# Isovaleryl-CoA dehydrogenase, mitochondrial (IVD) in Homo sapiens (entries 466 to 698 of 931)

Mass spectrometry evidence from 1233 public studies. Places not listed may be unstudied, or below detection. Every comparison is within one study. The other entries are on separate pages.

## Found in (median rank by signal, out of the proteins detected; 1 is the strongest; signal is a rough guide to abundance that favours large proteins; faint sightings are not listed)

Calu-3 cells (Homo sapiens with Severe acute respiratory syndrome coronavirus 2)	#2000 of 7400 (4 studies, 1700 to 2700)
IMR-90 cells	#2100 of 7500 (1 study)
SCaBER cells	#1700 of 5400 (1 study)
1411H cells	#1100 of 2100 (1 study)
cartilage chondrocytes	#1300 of 3100 (1 study)
urinary bladder	#1600 of 4600 (1 study)
KM12L4a cells	#1800 of 5600 (1 study)
A431 cells	#2100 of 7900 (3 studies, 900 to 2500)
HD-MB03 cells	#1600 of 4300 (2 studies, 1500 to 1700)
hTERT RPE-1 cells	#2000 of 7100 (3 studies, 1600 to 3000)
SK-OV-3 cells	#1700 of 4800 (3 studies, 870 to 1700)
dermal lymphatic endothelial cells	#1600 of 4600 (1 study)
amygdala	#1000 of 1700 (1 study)
PC-3 and PC-3M cells	#1200 of 2600 (1 study)
mesenchymal stem cells	#1700 of 4800 (4 studies, 800 to 2000)
glomerulus	#1000 of 1900 (3 studies, 590 to 1100)
intrahepatic cholangiocarcinoma cell lines	#1200 of 2700 (1 study)
NCI-H929 cells	#2200 of 8500 (1 study)
Huh7 cells (Homo sapiens with Severe acute respiratory syndrome coronavirus 2)	#1900 of 5900 (2 studies, 1700 to 2000)
alveoli	#910 of 1400 (1 study)
MD55A3 cells	#2100 of 7700 (1 study)
ileum	#1500 of 3500 (1 study)
CA1 region of hippocampus	#1800 of 5300 (1 study)
BT-549 cells	#1900 of 5900 (4 studies, 1800 to 2200)
HMy2.C1R cells	#2200 of 7700 (1 study)
Huh1 cells	#1900 of 5900 (2 studies, 1500 to 2300)
A375 cells	#1900 of 6000 (13 studies, middle half 1700 to 2100)
SK-MEL-2 cells	#2200 of 8000 (1 study)
pancreatic stroma	#1100 of 2000 (1 study)
SD-1 cells	#1900 of 5700 (1 study)
Ewing sarcoma xenograft tumors (Homo sapiens with Mus musculus)	#1900 of 5600 (1 study)
HFF-1 cells (Homo sapiens with Monkeypox virus)	#1400 of 3000 (1 study)
RS4;11 cells	#1900 of 5800 (1 study)
U2OS cells	#1900 of 5900 (16 studies, middle half 1600 to 2900)
HPAF-II cells	#1300 of 2700 (3 studies, 1200 to 1800)
blood outgrowth endothelial cells	#2300 of 8300 (1 study)
B cells	#1300 of 2900 (3 studies, 260 to 1500)
articular chondrocytes	#2100 of 7200 (1 study)
dermal fibroblasts	#1900 of 5700 (9 studies, middle half 1300 to 2600)
intestinal epithelial cell monolayers	#1900 of 5500 (1 study)
thrombus	#1200 of 2300 (1 study)
neuroblastoma cells	#1600 of 3800 (1 study)
skeletal muscle myotubes	#1500 of 3400 (2 studies, 760 to 2200)
SNU-423 cells	#2100 of 6600 (1 study)
ovarian clear cell carcinoma cells	#2000 of 6100 (1 study)
SW1990 cells	#2100 of 7000 (1 study)
liver endothelial cells	#2300 of 8400 (1 study)
HL-60 cells	#1700 of 4600 (2 studies, 1700 to 1800)
iPSC-derived cortical neurons	#1900 of 5500 (2 studies, 1400 to 2400)
QBI-293 cells	#2100 of 7000 (1 study)
SKM-1 cells	#2000 of 6000 (1 study)
LOUCY cells	#1600 of 3600 (1 study)
bronchial epithelial cells	#1700 of 4600 (2 studies, 1000 to 2500)
tumor pericytes	#1900 of 5600 (1 study)
VM-Cub-1 cells	#1300 of 2400 (1 study)
meninges	#1400 of 2800 (2 studies, 900 to 1800)
endothelial colony forming cells	#2400 of 8300 (1 study)
aortic endothelial cells	#2000 of 6100 (2 studies, 1500 to 2600)
MDA-MB-435 cells	#1200 of 2000 (1 study)
lung adenocarcinoma cells	#2200 of 7100 (2 studies, 540 to 3800)
iPSC-derived neuronal cells	#2300 of 7600 (1 study)
glioma stem cells	#2400 of 8500 (2 studies, 2200 to 2600)
cardiac endothelial cells	#2400 of 8400 (1 study)
SK-N-BE(2)-C cells	#1800 of 4700 (1 study)
HK-2 cells	#1800 of 4600 (2 studies, 1000 to 2500)
trigeminal ganglion	#1200 of 2300 (1 study)
SK-N-BE(2) cells (Homo sapiens with Human alphaherpesvirus 3)	#2000 of 5600 (1 study)
BT40 cells	#1800 of 4600 (1 study)
SaOS-2 cells	#2200 of 7000 (1 study)
fibroblasts (Homo sapiens with human cytomegalovirus)	#2100 of 6600 (1 study)
PANC-1 and stellate cell co-culture	#1200 of 2200 (1 study)
THP-1 cells (Homo sapiens with Mycobacterium marinum)	#1500 of 3100 (1 study)
foreskin fibroblasts	#1400 of 3000 (3 studies, 1100 to 1600)
jejunal mucosa	#2100 of 6400 (1 study)
coronary artery endothelial cells	#1700 of 3900 (4 studies, 830 to 2600)
pancreatic β-like cell spheroids	#1300 of 2400 (1 study)
kidney endothelial cells	#2400 of 8500 (1 study)
Huh7 cells	#2300 of 7400 (9 studies, middle half 1700 to 2600)
MDA-MB-231-LM2 cells	#2000 of 5600 (1 study)
hESC-derived organoids	#2300 of 7200 (1 study)
1321N1 cells	#2800 of 11000 (1 study)
cardiac fibroblasts	#1500 of 3200 (2 studies, 1400 to 1600)
3D bone model	#1500 of 3300 (1 study)
HMC3 cells	#2400 of 8100 (2 studies, 1700 to 3100)
ARPE-19 cells	#2200 of 6600 (2 studies, 2000 to 2300)
kidney organoids	#1700 of 4200 (1 study)
olfactory neuroepithelial cells	#1500 of 2900 (1 study)
pluripotent stem cell-derived neurons	#1700 of 4100 (1 study)
Hs 578T cells	#2100 of 5800 (1 study)
HEK293T cells	#2000 of 5500 (39 studies, middle half 1600 to 2700)
teratoma	#1600 of 3400 (1 study)
RPTEC/TERT1 cells	#1600 of 3300 (2 studies, 1500 to 1700)
PL45 cells	#1400 of 2500 (1 study)
placenta	#1200 of 2100 (2 studies, 1000 to 1400)
skull	#1800 of 4200 (2 studies, 1300 to 2200)
U251 cells	#2000 of 5400 (3 studies, 1800 to 2300)
HEK293 Flp-In cells	#2500 of 8400 (1 study)
temporal lobe	#1700 of 3800 (1 study)
T cells	#1700 of 4000 (5 studies, 1400 to 1900)
HCT116 cells	#2100 of 6000 (23 studies, middle half 1900 to 2400)
neural stem cell spheroids	#1400 of 2600 (1 study)
endothelial cells	#1800 of 4300 (1 study)
BJ-5ta cells	#2200 of 6400 (1 study)
HPNE cells	#2000 of 4900 (1 study)
ventricular zone	#1400 of 2600 (1 study)
regulatory T cells	#1500 of 3100 (1 study)
AC16 cells	#2200 of 6500 (2 studies, 1900 to 2600)
DAOY cells	#2200 of 5900 (2 studies, 1300 to 3000)
lung endothelial cells	#2600 of 8500 (1 study)
RT-112 cells	#1400 of 2600 (1 study)
WI-38 cells	#1400 of 2500 (1 study)
luminal progenitor cells	#2100 of 5800 (1 study)
Hs 766T cells	#1500 of 2700 (1 study)
H1975 cells	#1500 of 3000 (1 study)
MDA-MB-468 cells	#2100 of 5600 (5 studies, 1800 to 2700)
fibroblastic foci	#1500 of 2700 (1 study)
OV231 cells	#2400 of 7200 (1 study)
KM12 cells	#2100 of 5500 (2 studies, 580 to 3600)
SK-BR-3 cells	#2100 of 5600 (3 studies, 480 to 2800)
glioblastoma stem cells	#1400 of 2500 (1 study)
amniotic fluid cells	#1500 of 2700 (1 study)
bone marrow stromal stem cells	#1700 of 3700 (1 study)
LP-1 cells	#2600 of 8100 (1 study)
urothelial tumor cells	#1700 of 3700 (1 study)
MDA-MB-231 cells	#2000 of 4900 (29 studies, middle half 1600 to 2400)
urothelial cells (Homo sapiens with BK polyomavirus)	#2500 of 7500 (1 study)
OE33 cells	#2000 of 4600 (2 studies, 1800 to 2200)
urothelial cells	#2500 of 7500 (1 study)
iPS cells	#1800 of 3800 (4 studies, 1300 to 2000)
giant cell tumor of bone cells	#2500 of 7000 (1 study)
ChiPS4 cells	#1800 of 3900 (1 study)
induced regulatory T cells	#1700 of 3500 (1 study)
MKN cells	#1400 of 2200 (1 study)
MelJuso cells	#1700 of 3400 (1 study)
urothelial tumoroids	#1800 of 3800 (1 study)
OKF6/TERT1 cells	#1900 of 4100 (1 study)
melanoma	#2500 of 7300 (3 studies, 2000 to 3100)
brain microvascular endothelial cells	#2100 of 4900 (5 studies, 1900 to 2300)
podocytes	#1500 of 2700 (2 studies, 1400 to 1700)
conventional CD4+ T cells	#1600 of 3000 (1 study)
skin	#2100 of 5000 (4 studies, 1600 to 3000)
BJ fibroblasts	#1500 of 2500 (1 study)
mitral valve	#1700 of 3000 (1 study)
stem cell-derived islets	#2100 of 4700 (1 study)
MOLT-16 cells	#1800 of 3400 (1 study)
brain endothelial cells	#2800 of 8500 (1 study)
HAP1 cells	#2600 of 7100 (11 studies, middle half 1800 to 3000)
premotor cortex	#1900 of 3700 (1 study)
monocyte-derived mature dendritic cells	#1900 of 3900 (1 study)
HT-1080 cells	#2200 of 5000 (5 studies, 1400 to 2900)
A431/CCKBR cells	#1900 of 3500 (1 study)
SGBS preadipocytes	#1600 of 2600 (1 study)
Flp-In 293 cells	#2700 of 7700 (1 study)
DLD-1 cells	#2100 of 4600 (7 studies, 1800 to 2700)
meibomian gland carcinoma cells	#1900 of 3800 (1 study)
cytotrophoblast progenitor cells	#1700 of 2900 (1 study)
dermal microvascular endothelial cells	#2600 of 6700 (2 studies, 1700 to 3400)
CuFi-5 cells	#1900 of 3700 (1 study)
HPAC cells	#1600 of 2400 (3 studies, 1300 to 1700)
skin fibroblasts	#2000 of 3900 (8 studies, middle half 1200 to 2500)
circulating osteoprogenitor cells	#1700 of 2900 (1 study)
colon submucosa/wall	#1700 of 3000 (1 study)
limbal epithelial stem cells	#2000 of 4100 (1 study)
U-937 cells	#2500 of 6100 (4 studies, 2000 to 3800)
carotid atherosclerotic plaque	#2100 of 4400 (1 study)
PEER cells	#1900 of 3400 (1 study)
C-28/I2 cells	#2000 of 3800 (1 study)
ALL-SIL cells	#1800 of 3300 (1 study)
blood neutrophils	#2000 of 3900 (8 studies, middle half 1600 to 2200)
1BR3-hTERT cells	#2800 of 7400 (1 study)
glioblastoma tumor	#1800 of 3100 (1 study)
Expi293F cells	#1900 of 3400 (1 study)
HFE145 cells	#1600 of 2400 (1 study)
intestine	#1600 of 2600 (1 study)
P12-ICHIKAWA cells	#1900 of 3300 (1 study)
OVCAR-8 cells	#2600 of 6300 (2 studies, 2500 to 2700)
BT-20 cells	#2600 of 6000 (2 studies, 1700 to 3400)
keratinocytes	#2100 of 4100 (6 studies, 710 to 2900)
bronchial epithelial cells (Homo sapiens with Severe acute respiratory syndrome coronavirus 2)	#2400 of 5400 (1 study)
hippocampal graft (Homo sapiens with Mus musculus)	#2900 of 7600 (1 study)
HMEC-1 cells	#1900 of 3300 (1 study)
LN-229 cells	#1800 of 2900 (1 study)
Burkitt lymphoma tumor	#2300 of 4900 (1 study)
occipital cortex	#2100 of 3800 (1 study)
BxPC-3 cells	#1900 of 3300 (3 studies, 1400 to 1900)
naive pluripotent stem cells	#2200 of 4300 (1 study)
MRC-5 cells	#2600 of 5900 (1 study)
OCI-Ly1 cells	#3000 of 7900 (1 study)
parietal cortex	#2100 of 3700 (1 study)
monocyte-derived mature dendritic cells (Homo sapiens with Human alphaherpesvirus 1)	#2100 of 3900 (1 study)
low-density neutrophils	#1900 of 3100 (1 study)
RC-K8 cells	#3000 of 7800 (1 study)
SEM cells	#3100 of 8100 (1 study)
CCRF-CEM cells	#2100 of 3600 (1 study)
melanoma tumor	#1800 of 2700 (1 study)
bronchial epithelial cells (Homo sapiens with Severe acute respiratory syndrome-related coronavirus)	#2500 of 5400 (1 study)
SUIT-2 cells	#1700 of 2500 (1 study)
A549 cells (Homo sapiens with Influenza A virus)	#3200 of 8800 (2 studies, 3100 to 3400)
oral squamous cell carcinoma	#2300 of 4600 (1 study)
KARPAS-45 cells	#2000 of 3400 (1 study)
A375R cells	#2600 of 5600 (1 study)
OMM2.3 cells	#2000 of 3300 (1 study)
HCT-15 cells	#2700 of 5900 (2 studies, 2000 to 3400)
iPSC-derived podocytes	#2100 of 3400 (1 study)
mature monocyte-derived dendritic cells	#2200 of 3800 (1 study)
OMM2.5 cells	#2100 of 3400 (1 study)
frontal lobe	#1900 of 3000 (1 study)
MRC-5 cells (Homo sapiens with Simian adenovirus Y25 with Severe acute respiratory syndrome coronavirus 2)	#2800 of 5900 (1 study)
jejunal enteroids	#3000 of 6700 (1 study)
HSC-6 cells	#2100 of 3200 (1 study)
N/TERT keratinocytes	#2500 of 4700 (1 study)
H460 cells	#2000 of 3000 (1 study)
dental pulp stem cells	#2400 of 4400 (1 study)
U1 cells (Homo sapiens with Human immunodeficiency virus 1)	#2900 of 6400 (1 study)
SCC13 cells	#2400 of 4400 (1 study)
A-498 cells	#3200 of 7400 (1 study)
COR-L24 cells	#3400 of 8500 (1 study)
HUVEC-CS cells	#2900 of 5900 (1 study)
mature monocyte-derived dendritic cells (Homo sapiens with human herpesvirus 2)	#2300 of 3800 (1 study)
SK-HEP-1 cells	#2300 of 3600 (1 study)
femoral artery	#2300 of 3600 (1 study)
H4 cells	#2700 of 5100 (1 study)
intracellular in epithelial cells (Pseudomonas aeruginosa with Homo sapiens)	#2400 of 4200 (1 study)
aortic smooth muscle cells	#2700 of 5300 (1 study)
WaGa cells (Homo sapiens with Merkel cell polyomavirus)	#2400 of 4200 (1 study)
SK-MEL-239 cells	#2600 of 4700 (1 study)
blood	#2200 of 3400 (1 study)
monocyte-derived mature dendritic cells (Homo sapiens with Human alphaherpesvirus 2)	#2400 of 3900 (1 study)
EGI-1 cells	#2900 of 5800 (1 study)
NBL-S cells	#2400 of 3900 (1 study)
tonsil	#2700 of 5000 (1 study)
aortic valve	#2400 of 3800 (1 study)
UM-UC-3 cells	#2800 of 5200 (1 study)